# CL 76:7

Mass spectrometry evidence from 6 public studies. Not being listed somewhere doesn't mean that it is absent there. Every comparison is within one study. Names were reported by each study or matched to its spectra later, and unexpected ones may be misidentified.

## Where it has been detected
- kidney (Mus musculus) | 2 studies
- skeletal muscle (Homo sapiens) | 1 study
- muscle (Homo sapiens) | 1 study
- BT-549 cells (Homo sapiens) | 1 study
- A375 cells (Homo sapiens) | 1 study
- retina (Mus musculus) | 1 study
- sciatic nerve (Mus musculus) | 1 study
- blood plasma (Mus musculus) | 1 study

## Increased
- human A375 melanoma cells | vemurafenib-resistant vs parental | 2.2-fold (n=4)

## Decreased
- human A375 melanoma cells | ranolazine vs no ranolazine, in vemurafenib-resistant cells | 2.9-fold (n=4)
- left supraspinatus muscle of rats | 10 days after rotator cuff tear vs before tear | 1.7-fold (n=5)
- left supraspinatus muscle of rats | 60 days after rotator cuff tear vs before tear | 2-fold (n=5)